**Ufsp2 Probable Ufm1-specific protease 2 in Drosophila melanogaster**

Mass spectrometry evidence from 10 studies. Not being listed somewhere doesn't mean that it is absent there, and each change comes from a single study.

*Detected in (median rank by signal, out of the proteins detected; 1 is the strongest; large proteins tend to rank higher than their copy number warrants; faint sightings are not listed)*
testis | rank 1100 of 5700 (1 study)
midgut | rank 990 of 2400 (1 study)
male accessory gland | rank 910 of 1500 (1 study)
S2R+ cells | rank 1900 of 4200 (1 study)
larva | rank 2600 of 5100 (2 studies, 1800 to 3300)
prepupa | rank 3400 of 6900 (1 study)
head | rank 3500 of 5800 (2 studies, 3300 to 3600)

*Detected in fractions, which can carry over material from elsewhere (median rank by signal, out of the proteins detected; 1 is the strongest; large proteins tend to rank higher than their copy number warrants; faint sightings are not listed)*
S2 cells, lipid droplets | rank 1000 of 4100 (1 study)

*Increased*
P. entomophila infection (16 h) vs uninfected [dissected guts of adult female Drosophila melanogaster]: 1.6-fold (n=5)